Title: Caenorhabditis elegans Ubiquitin carboxyl-terminal hydrolase (CELE_H34C03.2)

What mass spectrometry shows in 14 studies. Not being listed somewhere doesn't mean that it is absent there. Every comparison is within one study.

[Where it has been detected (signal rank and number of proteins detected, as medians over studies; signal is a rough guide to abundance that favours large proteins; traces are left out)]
* whole animal: rank 760 of 4100 (2 studies, 730 to 790)
* dauer larva: rank 860 of 3100 (1 study)
* whole body: rank 1200 of 5100 (3 studies, 1100 to 2700)
* whole organism: rank 1100 of 3800 (3 studies, 650 to 1100)
* young adult: rank 1400 of 5200 (2 studies, 1100 to 1700)
* gonad: rank 1100 of 2500 (1 study)
* larva: rank 1500 of 3300 (1 study)
* adult worm: rank 1300 of 2100 (1 study)
* intestine: rank 1500 of 2100 (1 study)

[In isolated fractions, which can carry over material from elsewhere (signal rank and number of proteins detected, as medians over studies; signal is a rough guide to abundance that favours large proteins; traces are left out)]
* whole-animal lysate, insoluble fraction: rank 510 of 2700 (1 study)
* whole-animal lysate, soluble fraction: rank 1000 of 4000 (1 study)

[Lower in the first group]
* whole daf-2(e1370) mutant Caenorhabditis elegans larvae; L3 larvae (exiting dauer) vs dauer larvae: 4.3x (n=3)
* soluble fraction of lysate from non-synchronized hsp-17 deletion Caenorhabditis elegans heated at 37 °C; added Sip1 vs no added chaperone: 1.5x (n=4)
* insoluble fraction of lysate from non-synchronized hsp-17 deletion Caenorhabditis elegans heated at 37 °C; added Hsp16.2 vs no added chaperone: 1.6x (n=4)

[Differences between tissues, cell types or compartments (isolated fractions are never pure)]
* Caenorhabditis elegans; gonad vs intestine, tissue pooled from five worms: 4x higher (n=4)